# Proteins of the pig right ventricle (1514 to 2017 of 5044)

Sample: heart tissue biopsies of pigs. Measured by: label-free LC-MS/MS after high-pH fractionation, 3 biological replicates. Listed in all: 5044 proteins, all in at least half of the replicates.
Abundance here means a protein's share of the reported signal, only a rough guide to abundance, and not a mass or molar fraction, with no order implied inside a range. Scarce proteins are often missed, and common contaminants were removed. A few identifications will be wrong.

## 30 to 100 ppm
• ABCB7 (ATP-binding cassette, sub-family B (MDR/TAP), member 7)
• ABCB8 (ATP-binding cassette, sub-family B (MDR/TAP), member 8)
• ABCF1 (Sus scrofa ATP-binding cassette, sub-family F (GCN20), member 1 (ABCF1), mRNA.)
• ACACB (acetyl-CoA carboxylase beta)
• ACAD8
• ACIN1 (apoptotic chromatin condensation inducer 1)
• ACLY (ATP citrate lyase)
• ACTL6A (actin-like 6A)
• ACTR1B (ARP1 actin-related protein 1 homolog B, centractin beta (yeast))
• AGK (acylglycerol kinase)
• AGO2 (argonaute RISC catalytic component 2)
• AHDC1 (AT hook, DNA binding motif, containing 1)
• AIMP2 (aminoacyl tRNA synthetase complex-interacting multifunctional protein 2)
• AIP (aryl hydrocarbon receptor interacting protein)
• ALDH18A1 (aldehyde dehydrogenase 18 family, member A1)
• ALDH1L2 (aldehyde dehydrogenase 1 family, member L2)
• ALDH2 (Sus scrofa aldehyde dehydrogenase 2 family (mitochondrial) (ALDH2), nuclear gene encoding mitochondrial protein, mRNA.)
• AMBP (Sus scrofa alpha-1-microglobulin/bikunin precursor (AMBP), mRNA.)
• AMIGO3 (GDP-mannose pyrophosphorylase B)
• ANKRD1 (Sus scrofa cardiac ankyrin repeat protein (CARP), mRNA.)
• ANP32B (acidic (leucine-rich) nuclear phosphoprotein 32 family, member B)
• API5 (apoptosis inhibitor 5)
• APOB (Uncharacterized protein)
• APPL2 (Sus scrofa amyloid beta (A4) precursor-like protein 2 (APLP2), mRNA.)
• ARHGEF7 (Uncharacterized protein)
• ARMC1 (armadillo repeat containing 1)
• ARMC10 (Uncharacterized protein)
• ARMT1 (chromosome 6 open reading frame 211)
• ARPP-19 (Sus scrofa cAMP-regulated phosphoprotein (ARPP-19), mRNA.)
• ARRB1 (arrestin, beta 1)
• ATL2 (atlastin GTPase 2)
• ATP2B1
• ATP6V1E1 (Uncharacterized protein)
• ATXN2 (Uncharacterized protein)
• AZGP1 (alpha-2-glycoprotein 1, zinc-binding)
• BAG6 (Sus scrofa BCL2-associated athanogene 6 (BAG6), mRNA.)
• BCKDHB (Sus scrofa branched chain keto acid dehydrogenase E1, beta polypeptide (BCKDHB), nuclear gene encoding mitochondrial protein, mRNA.)
• BCLAF1 (BCL2-associated transcription factor 1)
• BGN (biglycan)
• BPNT1 (3(2), 5-bisphosphate nucleotidase 1)
• C10orf32 (Sus scrofa chromosome 10 open reading frame 32 ortholog (C14H10orf32), mRNA.)
• CAB39 (Uncharacterized protein)
• CAMKK2 (calcium/calmodulin-dependent protein kinase kinase 2, beta)
• CAPG (capping protein (actin filament), gelsolin-like)
• CARS (cysteinyl-tRNA synthetase)
• CAV2 (Caveolin-2)
• CCDC142 (Uncharacterized protein)
• CCDC22 (coiled-coil domain containing 22)
• CCDC51 (coiled-coil domain containing 51)
• CCS (Copper chaperone for superoxide dismutase)
• CD47 (CD47 molecule)
• CD93 (CD93 molecule)
• CDC5L (cell division cycle 5-like)
• CFI (complement factor I)
• CHD4 (Chromodomain-helicase-DNA-binding protein 4)
• CHMP4B (charged multivesicular body protein 4B)
• CIAPIN1 (cytokine induced apoptosis inhibitor 1)
• CIRBP (cold inducible RNA binding protein)
• CISD2 (CDGSH iron sulfur domain 2)
• CISD3 (CDGSH iron sulfur domain 3)
• CLASP1 (Uncharacterized protein)
• CLIC2 (chloride intracellular channel 2)
• CLINT1 (clathrin interactor 1)
• CMBL (carboxymethylenebutenolidase homolog (Pseudomonas))
• CNNM3 (cyclin and CBS domain divalent metal cation transport mediator 3)
• CNPY2 (Sus scrofa canopy 2 homolog (zebrafish) (CNPY2), mRNA.)
• COBL (Uncharacterized protein)
• COL1A2 (Sus scrofa collagen, type I, alpha 2 (COL1A2), mRNA.)
• COL3A1 (collagen, type III, alpha 1)
• COPB1 (Sus scrofa coatomer protein complex, subunit beta 1 (COPB1), mRNA.)
• COPG1 (coatomer protein complex, subunit gamma 1)
• COQ4 (Ubiquinone biosynthesis protein COQ4 homolog, mitochondrial)
• COX6A1 (cytochrome c oxidase subunit VIa polypeptide 1)
• CPB2 (carboxypeptidase B2 (plasma))
• CPNE1 (Sus scrofa copine I (CPNE1), mRNA.)
• CPOX (coproporphyrinogen oxidase)
• CRKL (v-crk avian sarcoma virus CT10 oncogene homolog-like)
• CSE1L (exportin-2)
• CSNK2B (Sus scrofa casein kinase 2, beta polypeptide (CSNK2B), mRNA.)
• CTSA (cathepsin A)
• CTSC (cathepsin C)
• CUL1 (cullin 1)
• CUL2 (cullin 2)
• CUL4A (cullin 4A)
• CYB5B (cytochrome b5 type B (outer mitochondrial membrane))
• CYGB (cytoglobin)
• CYP27A1 (Sus scrofa cytochrome P450, family 27, subfamily A, polypeptide 1 (CYP27A1), nuclear gene encoding mitochondrial protein, mRNA.)
• DAZAP1 (DAZ associated protein 1)
• DCAF8 (Sus scrofa DDB1 and CUL4 associated factor 8 (DCAF8), mRNA.)
• DCTN4 (dynactin 4 (p62))
• DDX46 (DEAD (Asp-Glu-Ala-Asp) box polypeptide 46)
• DEDD (nitrilase 1)
• DEK (DEK proto-oncogene)
• DHODH (Uncharacterized protein)
• DHRS7 (dehydrogenase/reductase (SDR family) member 7)
• DKC1 (dyskeratosis congenita 1, dyskerin)
• DNAJA1 (DnaJ (Hsp40) homolog, subfamily A, member 1)
• DPY30 (dpy-30 homolog (C. elegans))
• ECHDC1 (Uncharacterized protein)
• EDC4 (Uncharacterized protein)
• EFEMP1 (Sus scrofa EGF containing fibulin-like extracellular matrix protein 1 (EFEMP1), mRNA.)
• EFHD2 (EF-hand domain family, member D2)
• EHHADH (enoyl-CoA, hydratase/3-hydroxyacyl CoA dehydrogenase)
• EIF1AY
• EIF2A (eukaryotic translation initiation factor 2A, 65kDa)
• EIF3E
• EIF3G (eukaryotic translation initiation factor 3, subunit G)
• EIF3L (eukaryotic translation initiation factor 3, subunit L)
• EIF4A1 (Sus scrofa eukaryotic translation initiation factor 4A1 (EIF4A1), mRNA.)
• EIF4A3 (Eukaryotic initiation factor 4A-III)
• EMILIN1 (elastin microfibril interfacer 1)
• ENPP1 (ectonucleotide pyrophosphatase/phosphodiesterase 1)
• ENSSSCG00000000166 (transmembrane protein 263)
• ENSSSCG00000000511 (RAB21, member RAS oncogene family)
• ENSSSCG00000002844 (phosphorylase kinase, beta)
• ENSSSCG00000002972 (Uncharacterized protein)
• ENSSSCG00000003208 (Uncharacterized protein)
• ENSSSCG00000004697 (huntingtin interacting protein K)
• ENSSSCG00000005977 (transmembrane protein 65)
• ENSSSCG00000006079 (heat-responsive protein 12)
• ENSSSCG00000007088 (sorting nexin 5)
• ENSSSCG00000007178
• ENSSSCG00000007369 (junctophilin 2)
• ENSSSCG00000007749 (Uncharacterized protein)
• ENSSSCG00000007826 (Uncharacterized protein)
• ENSSSCG00000008222 (Uncharacterized protein)
• ENSSSCG00000008580 (peptidyl-tRNA hydrolase domain containing 1)
• ENSSSCG00000008982 (FAM47E-STBD1 readthrough)
• ENSSSCG00000009036 (LSM6 homolog, U6 small nuclear RNA associated (S. cerevisiae))
• ENSSSCG00000009508 (CDGSH iron sulfur domain 1)
• ENSSSCG00000009788 (density-regulated protein)
• ENSSSCG00000009859 (tescalcin)
• ENSSSCG00000010150 (Uncharacterized protein)
• ENSSSCG00000010321 (catechol-O-methyltransferase domain containing 1)
• ENSSSCG00000010796 (ubiquitin family domain containing 1)
• ENSSSCG00000011351 (translation machinery associated 7 homolog (S. cerevisiae))
• ENSSSCG00000011830 (Uncharacterized protein)
• ENSSSCG00000013364 (Uncharacterized protein)
• ENSSSCG00000013470 (mitochondrial ribosomal protein S33)
• ENSSSCG00000014103 (secretory carrier membrane protein 1)
• ENSSSCG00000014265 (LYR motif containing 7)
• ENSSSCG00000014322 (heterogeneous nuclear ribonucleoprotein A0)
• ENSSSCG00000015597 (neudesin neurotrophic factor)
• ENSSSCG00000015632 (cordon-bleu WH2 repeat protein)
• ENSSSCG00000015811 (pleckstrin homology domain containing, family A (phosphoinositide binding specific) member 2)
• ENSSSCG00000015887 (Integrin beta)
• ENSSSCG00000016711 (chromobox homolog 3)
• ENSSSCG00000017816 (Rab interacting lysosomal protein)
• ENSSSCG00000017891 (thioredoxin domain containing 17)
• ENSSSCG00000018034 (centromere protein V)
• ENSSSCG00000020690 (Uncharacterized protein)
• ENSSSCG00000020788
• ENSSSCG00000020981 (Uncharacterized protein)
• ENSSSCG00000021045 (leucine rich repeat containing 47)
• ENSSSCG00000021213 (thioredoxin-related transmembrane protein 1)
• ENSSSCG00000021317 (Uncharacterized protein)
• ENSSSCG00000021732 (beta-gamma crystallin domain containing 3)
• ENSSSCG00000021913 (Uncharacterized protein)
• ENSSSCG00000022176 (Uncharacterized protein)
• ENSSSCG00000022703 (Uncharacterized protein)
• ENSSSCG00000022880 (Uncharacterized protein)
• ENSSSCG00000022904 (Uncharacterized protein)
• ENSSSCG00000022912 (5-nucleotidase, cytosolic IIIA)
• ENSSSCG00000023091 (Uncharacterized protein)
• ENSSSCG00000023126
• ENSSSCG00000023197
• ENSSSCG00000023363 (Uncharacterized protein)
• ENSSSCG00000023370 (Uncharacterized protein)
• ENSSSCG00000023818 (mitochondrial ribosomal protein S27)
• ENSSSCG00000024026 (small ubiquitin-like modifier 3)
• ENSSSCG00000024683 (Uncharacterized protein)
• ENSSSCG00000025196
• ENSSSCG00000025202 (Uncharacterized protein)
• ENSSSCG00000025233 (Uncharacterized protein)
• ENSSSCG00000025429 (Uncharacterized protein)
• ENSSSCG00000025544 (Uncharacterized protein)
• ENSSSCG00000025596 (PPARGC1 and ESRR induced regulator, muscle 1)
• ENSSSCG00000025669 (Uncharacterized protein)
• ENSSSCG00000025782 (Uncharacterized protein)
• ENSSSCG00000025813 (small nuclear ribonucleoprotein D2 polypeptide 16.5kDa)
• ENSSSCG00000026140 (S100 calcium binding protein B)
• ENSSSCG00000026204 (chromosome 6 open reading frame 57)
• ENSSSCG00000026446 (family with sequence similarity 136, member A)
• ENSSSCG00000026787 (LSM1, U6 small nuclear RNA associated)
• ENSSSCG00000026847 (abhydrolase domain containing 14B)
• ENSSSCG00000027377 (Uncharacterized protein)
• ENSSSCG00000027492 (NFU1 iron-sulfur cluster scaffold)
• ENSSSCG00000027519 (myomesin 3)
• ENSSSCG00000027840 (Uncharacterized protein)
• ENSSSCG00000027974 (mitochondrial ribosomal protein L50)
• ENSSSCG00000028100 (Uncharacterized protein)
• ENSSSCG00000028133 (poly-U binding splicing factor 60KDa)
• ENSSSCG00000028164 (Uncharacterized protein)
• ENSSSCG00000028414 (mitochondrial inner membrane organizing system 1)
• ENSSSCG00000028439
• ENSSSCG00000028809 (Uncharacterized protein)
• ENSSSCG00000029058 (Sus scrofa chromosome 10 open reading frame 116 ortholog (C14H10orf116), mRNA.)
• ENSSSCG00000029120 (Uncharacterized protein)
• ENSSSCG00000029317 (Uncharacterized protein)
• ENSSSCG00000029322
• ENSSSCG00000029691 (coronin, actin binding protein, 1A)
• ENSSSCG00000029988 (P450 (cytochrome) oxidoreductase)
• ENSSSCG00000030092 (Uncharacterized protein)
• ENSSSCG00000030110 (Uncharacterized protein)
• ENSSSCG00000030543 (coactosin-like F-actin binding protein 1)
• ENSSSCP00000021538 (septin 10)
• EPS15L1 (epidermal growth factor receptor pathway substrate 15-like 1)
• ERGIC1 (endoplasmic reticulum-golgi intermediate compartment (ERGIC) 1)
• ERLIN2 (ER lipid raft associated 2)
• ERO1A (Sus scrofa ERO1-like (S. cerevisiae) (ERO1L), mRNA.)
• ESAM (Uncharacterized protein)
• ETF1 (eukaryotic translation termination factor 1)
• EXOC7 (exocyst complex component 7)
• F13A1 (Uncharacterized protein)
• F9 (coagulation factor IX)
• FADD (protein FADD)
• FAM120A (family with sequence similarity 120A)
• FAM49B (family with sequence similarity 49, member B)
• FAM98A (family with sequence similarity 98, member A)
• FAM98B (family with sequence similarity 98, member B)
• FAU (Sus scrofa Finkel-Biskis-Reilly murine sarcoma virus (FBR-MuSV) ubiquitously expressed (FAU), mRNA.)
• FBL (fibrillarin)
• FBP1 (fructose-1,6-bisphosphatase 1)
• FDPS (Sus scrofa farnesyl diphosphate synthase (FDPS), mRNA.)
• FKBP5 (Uncharacterized protein)
• FKBP8 (FK506 binding protein 8, 38kDa)
• FN3K (fructosamine 3 kinase)
• FN3KRP (fructosamine 3 kinase related protein)
• FOLH1B (folate hydrolase (prostate-specific membrane antigen) 1)
• FSD2 (fibronectin type III and SPRY domain containing 2)
• G6PD (glucose-6-phosphate dehydrogenase)
• GART (phosphoribosylglycinamide formyltransferase, phosphoribosylglycinamide synthetase, phosphoribosylaminoimidazole synthetase)
• GBE1 (Uncharacterized protein)
• GFM2 (G elongation factor, mitochondrial 2)
• GK (glycerol kinase)
• GLRX (Sus scrofa glutaredoxin (thioltransferase) (GLRX), mRNA.)
• GMPS
• GNA11 (Sus scrofa guanine nucleotide binding protein (G protein), alpha 11 (Gq class) (GNA11), mRNA.)
• GNPDA1 (glucosamine-6-phosphate deaminase 1)
• GOLGA3 (Uncharacterized protein)
• GPC1 (glypican 1)
• GPX4 (Sus scrofa glutathione peroxidase 4 (phospholipid hydroperoxidase) (GPX4), mRNA.)
• GRSF1 (G-rich RNA sequence binding factor 1)
• GSK3B (Sus scrofa glycogen synthase kinase 3 beta (GSK3B), mRNA.)
• HBS1L (HBS1-like translational GTPase)
• HCCS (holocytochrome c synthase)
• HCFC1 (host cell factor C1)
• HCLS1 (hematopoietic cell-specific Lyn substrate 1)
• HDGFL2 (Uncharacterized protein)
• HECTD1 (HECT domain containing E3 ubiquitin protein ligase 1)
• HMGA1 (Sus scrofa high mobility group AT-hook 1 (HMGA1), transcript variant 1, mRNA.)
• HNRNPH3
• HOGA1 (4-hydroxy-2-oxoglutarate aldolase 1)
• HSD17B12 (hydroxysteroid (17-beta) dehydrogenase 12)
• HSD17B14 (hydroxysteroid (17-beta) dehydrogenase 14)
• IGBP1 (immunoglobulin (CD79A) binding protein 1)
• IGF2R (Sus scrofa insulin-like growth factor 2 receptor (IGF2R), mRNA.)
• ILF2 (interleukin enhancer binding factor 2)
• ISCU
• ISG15 (ISG15 ubiquitin-like modifier)
• IST1 (Uncharacterized protein)
• ITGA1 (integrin, alpha 1)
• JPT2 (Sus scrofa hematological and neurological expressed 1-like (HN1L), mRNA.)
• KANK3 (KN motif and ankyrin repeat domains 3)
• KIAA0368
• KIF2A (kinesin heavy chain member 2A)
• KLC4 (kinesin light chain 4)
• KLHL31 (kelch-like family member 31)
• KLKB1 (Sus scrofa kallikrein B, plasma (Fletcher factor) 1 (KLKB1), mRNA.)
• KPNA3 (importin subunit alpha-3)
• KRAS (Kirsten rat sarcoma viral oncogene homolog)
• KYAT1 (cysteine conjugate-beta lyase, cytoplasmic)
• LANCL1 (Uncharacterized protein)
• LARP1 (Uncharacterized protein)
• LCP2 (lymphocyte cytosolic protein 2 (SH2 domain containing leukocyte protein of 76kDa))
• LDHD (lactate dehydrogenase D)
• LGMN (Uncharacterized protein)
• LHPP (phospholysine phosphohistidine inorganic pyrophosphate phosphatase)
• LIMS2 (LIM and senescent cell antigen-like domains 2)
• LMCD1 (Sus scrofa LIM and cysteine-rich domains 1 (LMCD1), mRNA.)
• LMOD2 (leiomodin 2 (cardiac))
• LNPEP (Sus scrofa leucyl/cystinyl aminopeptidase (LNPEP), mRNA.)
• LOC780416 (ubiquitin-conjugating enzyme E2K)
• LRRC39 (leucine rich repeat containing 39)
• LRRC40 (leucine rich repeat containing 40)
• LRRC59 (Uncharacterized protein)
• LSM2 (Sus scrofa LSM2 homolog, U6 small nuclear RNA associated (S. cerevisiae) (LSM2), mRNA.)
• LTF (lactotransferrin)
• LYPLA2 (lysophospholipase II)
• MAOA (monoamine oxidase A)
• MAP1S (microtubule-associated protein 1S)
• MAP2K1 (mitogen-activated protein kinase kinase 1)
• MAP3K20 (Uncharacterized protein)
• MAPKAPK3 (Sus scrofa mitogen-activated protein kinase-activated protein kinase 3 (MAPKAPK3), mRNA.)
• MEMO1 (mediator of cell motility 1)
• METAP1D (methionyl aminopeptidase type 1D (mitochondrial))
• METAP2 (Methionine aminopeptidase)
• MMAB (methylmalonic aciduria (cobalamin deficiency) cblB type)
• MPP6 (membrane protein, palmitoylated 6 (MAGUK p55 subfamily member 6))
• MRE11 (MRE11 meiotic recombination 11 homolog A (S. cerevisiae))
• MRPL1 (mitochondrial ribosomal protein L1)
• MRPL10 (mitochondrial ribosomal protein L10)
• MRPL11 (mitochondrial ribosomal protein L11)
• MRPL13 (mitochondrial ribosomal protein L13)
• MRPL16 (mitochondrial ribosomal protein L16)
• MRPL28 (mitochondrial ribosomal protein L28)
• MRPL3 (mitochondrial ribosomal protein L3)
• MRPL39
• MRPL40 (mitochondrial ribosomal protein L40)
• MRPL43 (mitochondrial ribosomal protein L43)
• MRPL46 (mitochondrial ribosomal protein L46)
• MRPL47 (mitochondrial ribosomal protein L47)
• MRPL49 (mitochondrial ribosomal protein L49)
• MRPL9 (mitochondrial ribosomal protein L9)
• MRPS18A (Uncharacterized protein)
• MRPS5 (mitochondrial ribosomal protein S5)
• MRPS6 (mitochondrial ribosomal protein S6)
• MRRF (mitochondrial ribosome recycling factor)
• MTFP1 (mitochondrial fission process 1)
• MTHFD1 (methylenetetrahydrofolate dehydrogenase (NADP+ dependent) 1, methenyltetrahydrofolate cyclohydrolase, formyltetrahydrofolate synthetase)
• MTIF2 (mitochondrial translational initiation factor 2)
• MX1 (Sus scrofa myxovirus (influenza virus) resistance 1, interferon-inducible protein p78 (mouse) (MX1), mRNA.)
• MYO18B (myosin XVIIIB)
• NAA10 (N(alpha)-acetyltransferase 10, NatA catalytic subunit)
• NAGK (N-acetylglucosamine kinase)
• NANS (N-acetylneuraminic acid synthase)
• NEDD8-like (neural precursor cell expressed, developmentally down-regulated 8)
• NEK9 (NIMA-related kinase 9)
• NID1
• NLRX1 (NLR family member X1)
• NPPA (natriuretic peptide A)
• NQO2 (NAD(P)H dehydrogenase, quinone 2)
• NRP1 (Uncharacterized protein)
• NSUN2 (NOP2/Sun RNA methyltransferase family, member 2)
• NUCKS1 (nuclear casein kinase and cyclin-dependent kinase substrate 1)
• NUDT2 (Bis(5'-nucleosyl)-tetraphosphatase [asymmetrical])
• NUP153 (nucleoporin 153kDa)
• NUP98 (nucleoporin 98kDa)
• OGT (Sus scrofa O-linked N-acetylglucosamine (GlcNAc) transferase (UDP-N-acetylglucosamine:polypeptide-N-acetylglucosaminyl transferase) (OGT), mRNA.)
• OXA1L (oxidase (cytochrome c) assembly 1-like)
• OXSM (3-oxoacyl-ACP synthase, mitochondrial)
• P4HA1 (Sus scrofa prolyl 4-hydroxylase, alpha polypeptide I (P4HA1), mRNA.)
• PA2G4 (proliferation-associated 2G4, 38kDa)
• PACS1 (phosphofurin acidic cluster sorting protein 1)
• PAM (peptidylglycine alpha-amidating monooxygenase)
• PARVA (parvin, alpha)
• PBLD (phenazine biosynthesis-like protein domain containing)
• PCOLCE (procollagen C-endopeptidase enhancer)
• PCSK1N (proprotein convertase subtilisin/kexin type 1 inhibitor)
• PCYT1A (phosphate cytidylyltransferase 1, choline, alpha)
• PDIA2 (protein disulfide isomerase family A, member 2)
• PDIA5 (protein disulfide isomerase family A, member 5)
• PDK3 (Uncharacterized protein)
• PDLIM4 (PDZ and LIM domain 4)
• PEPD
• PFKFB2 (6-phosphofructo-2-kinase/fructose-2,6-biphosphatase 2)
• PFKP (phosphofructokinase, platelet)
• PFN2 (profilin 2)
• PGF-Rb (platelet-derived growth factor receptor, beta polypeptide)
• PHLDB1
• PHYH (phytanoyl-CoA 2-hydroxylase)
• PITPNB (phosphatidylinositol transfer protein, beta)
• PITPNM2 (phosphatidylinositol transfer protein, membrane-associated 2)
• PKIA (protein kinase (cAMP-dependent, catalytic) inhibitor alpha)
• PLA2G7 (Sus scrofa phospholipase A2, group VII (platelet-activating factor acetylhydrolase, plasma) (PLA2G7), mRNA.)
• PLCD1 (phospholipase C, delta 1)
• PLOD1 (procollagen-lysine, 2-oxoglutarate 5-dioxygenase 1)
• PNPT1 (Uncharacterized protein)
• PPFIBP1 (PTPRF interacting protein, binding protein 1 (liprin beta 1))
• PPIP5K2
• PPM1B (Uncharacterized protein)
• PPM1F (protein phosphatase, Mg2+/Mn2+ dependent, 1F)
• PPME1 (protein phosphatase methylesterase 1)
• PPP1R12A (protein phosphatase 1, regulatory subunit 12A)
• PPP1R12C (protein phosphatase 1, regulatory subunit 12C)
• PPP1R14C (protein phosphatase 1, regulatory (inhibitor) subunit 14C)
• PPP2R5D (Sus scrofa protein phosphatase 2, regulatory subunit B, delta (PPP2R5D), mRNA.)
• PPP3CC (Serine/threonine-protein phosphatase)
• PRKAB2 (protein kinase, AMP-activated, beta 2 non-catalytic subunit)
• PRKDC
• PRKRA (protein kinase, interferon-inducible double stranded RNA dependent activator)
• PRPF19 (Sus scrofa PRP19/PSO4 pre-mRNA processing factor 19 homolog (S. cerevisiae) (PRPF19), mRNA.)
• PRPF8 (pre-mRNA processing factor 8)
• PSMD5 (Uncharacterized protein)
• PSMF1 (Sus scrofa proteasome (prosome, macropain) inhibitor subunit 1 (PI31) (PSMF1), mRNA.)
• PTGIS (prostaglandin I2 (prostacyclin) synthase)
• PTPA (protein phosphatase 2A activator, regulatory subunit 4)
• PTPMT1 (protein tyrosine phosphatase, mitochondrial 1)
• PTPN11 (protein tyrosine phosphatase, non-receptor type 11)
• PTRH2 (peptidyl-tRNA hydrolase 2)
• QKI (QKI, KH domain containing, RNA binding)
• RAB3GAP1 (RAB3 GTPase activating protein subunit 1 (catalytic))
• RAD50 (RAD50 homolog (S. cerevisiae))
• RAI14 (retinoic acid induced 14)
• RALB (v-ral simian leukemia viral oncogene homolog B)
• RALY (RALY heterogeneous nuclear ribonucleoprotein)
• RASIP1 (Ras interacting protein 1)
• RBBP4 (Uncharacterized protein)
• RBM14 (RNA binding motif protein 14)
• RBM39 (Uncharacterized protein)
• RBP4 (Sus scrofa retinol binding protein 4, plasma (RBP4), mRNA.)
• RBPMS (RNA binding protein with multiple splicing)
• RCN1 (reticulocalbin 1, EF-hand calcium binding domain)
• RCN2 (reticulocalbin 2, EF-hand calcium binding domain)
• RCSD1 (RCSD domain containing 1)
• RHOB (Sus scrofa ras homolog gene family, member B (RHOB), mRNA.)
• RI
• RNF123 (Uncharacterized protein)
• RPL36A (Large ribosomal subunit protein eL42)
• RPL37 (ribosomal protein L37)
• RPS27L (ribosomal protein S27-like)
• RPS29
• RTN3 (reticulon 3)
• RUFY1 (RUN and FYVE domain containing 1)
• S100A11 (Protein S100-A11)
• S100A12 (Sus scrofa S100 calcium binding protein A12 (S100A12), mRNA.)
• S100A8 (protein S100-A8)
• SAFB (scaffold attachment factor B)
• SAR1B (Sus scrofa SAR1 homolog B (S. cerevisiae) (SAR1B), mRNA.)
• SART3 (squamous cell carcinoma antigen recognized by T cells 3)
• SCARB2 (Sus scrofa scavenger receptor class B, member 2 (SCARB2), mRNA.)
• SCFD1 (sec1 family domain containing 1)
• SCP2 (podocan)
• SCRN3
• SDHAF1 (succinate dehydrogenase complex assembly factor 1)
• SDHC (Succinate dehydrogenase cytochrome b560 subunit, mitochondrial)
• SDHD (Sus scrofa succinate dehydrogenase complex, subunit D, integral membrane protein (SDHD), nuclear gene encoding mitochondrial protein, mRNA.)
• SELENOO (Sus scrofa selenoprotein O (SELO), mRNA.)
• SERF2 (Sus scrofa small EDRK-rich factor 2 (SERF2), mRNA.)
• SERPINB9 (serpin peptidase inhibitor, clade B (ovalbumin), member 9)
• SF3A3 (splicing factor 3a, subunit 3, 60kDa)
• SFXN4 (sideroflexin 4)
• SGCD (sarcoglycan, delta (35kDa dystrophin-associated glycoprotein))
• SGPL1 (sphingosine-1-phosphate lyase 1)
• SH3GL1 (SH3-domain GRB2-like 1)
• SIRT2 (sirtuin 2)
• SIRT3 (Sus scrofa sirtuin 3 (SIRT3), nuclear gene encoding mitochondrial protein, mRNA.)
• SLC16A7 (solute carrier family 16 (monocarboxylate transporter), member 7)
• SLC25A24 (Sus scrofa calcium-binding mitochondrial carrier protein SCaMC-1-like (SCAMC-1), nuclear gene encoding mitochondrial protein, mRNA.)
• SLC25A46 (Solute carrier family 25, member 46)
• SLC27A1 (solute carrier family 27 (fatty acid transporter), member 1)
• SMYD5 (SMYD family member 5)
• SNU13 (NHP2 non-histone chromosome protein 2-like 1 (S. cerevisiae))
• SPAG7 (sperm associated antigen 7)
• SPATS2L (spermatogenesis associated, serine-rich 2-like)
• SPG20 (Uncharacterized protein)
• SPRYD4 (Uncharacterized protein)
• SRP54 (signal recognition particle 54kDa)
• SRP68 (signal recognition particle 68kDa)
• STAT3 (Sus scrofa signal transducer and activator of transcription 3 (acute-phase response factor) (STAT3), mRNA.)
• STOM_tv1 (stomatin)
• STRIP2 (striatin interacting protein 2)
• STX7 (syntaxin 7)
• STXBP3 (syntaxin binding protein 3)
• SWAP70 (SWAP switching B-cell complex 70kDa subunit)
• SYNJ2BP (synaptojanin 2 binding protein)
• SYNRG (synergin, gamma)
• TAMM41 (TAM41, mitochondrial translocator assembly and maintenance protein, homolog (S. cerevisiae))
• TANGO2 (transport and golgi organization 2 homolog (Drosophila))
• TAPBP (TAP binding protein (tapasin))
• TARS
• TAX1BP3
• TCAP (Sus scrofa titin-cap (telethonin) (TCAP), mRNA.)
• TCERG1 (transcription elongation regulator 1)
• TFAM (Sus scrofa transcription factor A, mitochondrial (TFAM), nuclear gene encoding mitochondrial protein, mRNA.)
• TFG (TRK-fused gene)
• THRAP3 (thyroid hormone receptor associated protein 3)
• THUMPD1 (THUMP domain containing 1)
• TMEM109 (transmembrane protein 109)
• TMEM126A (transmembrane protein 126A)
• TMEM177 (transmembrane protein 177)
• TMEM43
• TNKS1BP1 (tankyrase 1 binding protein 1, 182kDa)
• TNPO1 (transportin 1)
• TNS3 (tensin 3)
• TOMM40 (translocase of outer mitochondrial membrane 40 homolog (yeast))
• TPP1 (tripeptidyl peptidase I)
• TRIOBP (Uncharacterized protein)
• TRMT2A (tRNA methyltransferase 2 homolog A (S. cerevisiae))
• TRNT1 (tRNA nucleotidyl transferase, CCA-adding, 1)
• TUBB3 (tubulin, beta 3 class III)
• TUBG1 (tubulin, gamma 2)
• UBAP2L (Uncharacterized protein)
• UBCH5B (Sus scrofa ubiquitin-conjugating enzyme E2D 2 (UBE2D2), mRNA.)
• UBE2O (ubiquitin-conjugating enzyme E2O)
• UBE3A (ubiquitin protein ligase E3A)
• UBR4 (Uncharacterized protein)
• UBXN4 (UBX domain protein 4)
• UFD1 (ubiquitin fusion degradation 1 like (yeast))
• UMPS (uridine monophosphate synthetase)
• USP15 (Ubiquitin carboxyl-terminal hydrolase)
• USP9X (Ubiquitin carboxyl-terminal hydrolase)
• VPS13C (Uncharacterized protein)
• VPS26A (vacuolar protein sorting 26 homolog A (S. pombe))
• VPS29 (vacuolar protein sorting 29 homolog (S. cerevisiae))
• VPS35 (vacuolar protein sorting 35 homolog (S. cerevisiae))
• WDR37 (Sus scrofa WD repeat domain 37 (WDR37), mRNA.)
• WDR77 (WD repeat domain 77)
• WNK1 (WNK lysine deficient protein kinase 1)
• WNK4 (cyclin N-terminal domain containing 1)
• XPO5 (Uncharacterized protein)
• YKT6 (YKT6 v-SNARE homolog (S. cerevisiae))
• YTHDF2 (YTH domain family, member 2)
• ZNF207 (zinc finger protein 207)